== TG 18:0_18:1_20:4 ==

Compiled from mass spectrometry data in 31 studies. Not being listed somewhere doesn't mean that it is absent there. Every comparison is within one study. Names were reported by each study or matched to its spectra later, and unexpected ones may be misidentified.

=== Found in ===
- blood serum (Homo sapiens) [2 studies]
- blood plasma (Homo sapiens) [2 studies]
- brain (Mus musculus) [2 studies]
- blood serum (Mus musculus) [2 studies]
- basal ganglia (Mus musculus) [2 studies]
- cerebellum (Mus musculus) [2 studies]
- cerebral cortex (Mus musculus) [2 studies]
- hippocampus (Mus musculus) [2 studies]
- hypothalamus (Mus musculus) [2 studies]
- medulla (Mus musculus) [2 studies]
- midbrain (Mus musculus) [2 studies]
- olfactory bulb (Mus musculus) [2 studies]
- pons (Mus musculus) [2 studies]
- thalamus (Mus musculus) [2 studies]
- liver (Mus musculus) [2 studies]
- whole organism (Caenorhabditis elegans) [1 study]
- skeletal muscle (Danio rerio) [1 study]
- whole body (Haemonchus contortus) [1 study]
- dried blood spots (Homo sapiens) [1 study]
- CD4+ T cells (Homo sapiens) [1 study]
- breast milk (Homo sapiens) [1 study]
- bone (Homo sapiens) [1 study]
- HCT116 spheroids (Homo sapiens) [1 study]
- HT-29 spheroids (Homo sapiens) [1 study]
- U2OS cells (Homo sapiens) [1 study]
- blood (Homo sapiens) [1 study]
- Hep3B cells (Homo sapiens) [1 study]
- dorsolateral prefrontal cortex (Homo sapiens) [1 study]
- white adipose tissue (Homo sapiens) [1 study]
- testis (Mus musculus) [1 study]
- blood plasma (Mus musculus) [1 study]
- retina (Mus musculus) [1 study]
- mPDAC1 cells (Mus musculus) [1 study]
- pancreatic tumor cancer cells (Mus musculus) [1 study]
- pancreatic cancer cells (Mus musculus) [1 study]
- bone marrow-derived macrophages (Mus musculus) [1 study]

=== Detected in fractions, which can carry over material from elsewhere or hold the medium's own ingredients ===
- endothelial cells, extracellular vesicles (Mus musculus) [1 study]
- blood plasma, lipoprotein fractions (Mus musculus) [1 study]

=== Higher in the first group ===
- diabetic kidney disease vs healthy control, in blood plasma of adult human donors: 1.7-fold (n=15)
- diabetes vs non-diabetic controls, in serum from older men: 2.1-fold (n=5)
- high-fat diet vs chow diet, both with plain water, in serum of adult male C57BL/6 mice: 1.9-fold (n=11)
- LPS plus IFNγ vs untreated, in bone marrow-derived macrophages from mice: 4.9-fold (n=4)
- colorectal cancer vs healthy controls, in human feces: 5.9-fold (n=30)
- mFOLFIRINOX for 24 h vs vehicle, in human MiaPaCa-2 pancreatic cancer cells: 4.3-fold (n=3)
- dimerizer (8 h) vs untreated, in human U2OS osteosarcoma cells expressing Dmr-PERK: 2.6-fold (n=3)
- dimerizer (24 h) vs untreated, in human U2OS osteosarcoma cells expressing Dmr-PERK: 4.8-fold (n=3)
- day 12 vs day 2 of adulthood, control RNAi, in whole Caenorhabditis elegans worms fed RNAi bacteria: 2.2-fold (n=5)

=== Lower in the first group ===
- 3 months after delivery vs at delivery, in breast milk of lactating women: 2.3-fold (n=44)
- lipid-depleted vs lipid-replete serum, in RPMI, in KrasG12D; Trp53-null mouse pancreatic ductal adenocarcinoma cells (mPDAC1) cultured in RPMI-1640: 3.6-fold (n=3)
- lipid-depleted vs lipid-replete serum, in TIFM, in KrasG12D; Trp53-null mouse pancreatic ductal adenocarcinoma cells (mPDAC1) cultured in TIFM: 22-fold (n=3)
- lipid-depleted vs lipid-replete serum, in TIFM + arginine, in KrasG12D; Trp53-null mouse pancreatic ductal adenocarcinoma cells (mPDAC1) cultured in TIFM supplemented with 1.149 mM arginine: 5.5-fold (n=3)

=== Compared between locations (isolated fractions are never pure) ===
- hippocampus vs cerebral cortex, in brain regions of 92-week-old wild-type C57BL/6N mice: 1.5-fold higher (n=16)